Title: NAIP2, At1g16520, Arabidopsis thaliana

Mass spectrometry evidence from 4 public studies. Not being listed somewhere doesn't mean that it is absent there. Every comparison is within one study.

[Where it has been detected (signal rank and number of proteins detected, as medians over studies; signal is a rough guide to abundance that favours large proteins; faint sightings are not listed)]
leaf trichomes [#580 of 940 (1 study)]
whole plant [#2700 of 10000 (1 study)]
seedling [#3500 of 6300 (2 studies, 3000 to 4000)]